**Gallus gallus A0A8V0ZS95 (Peptidyl-prolyl cis-trans isomerase)**

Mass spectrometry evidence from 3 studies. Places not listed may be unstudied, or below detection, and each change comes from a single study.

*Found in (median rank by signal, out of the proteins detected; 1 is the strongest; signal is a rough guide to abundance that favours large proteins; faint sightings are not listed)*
- DT40 cells; rank 160 of 4100 (1 study)
- embryonic fibroblasts; rank 290 of 2300 (1 study)
- brain; rank 780 of 6300 (1 study)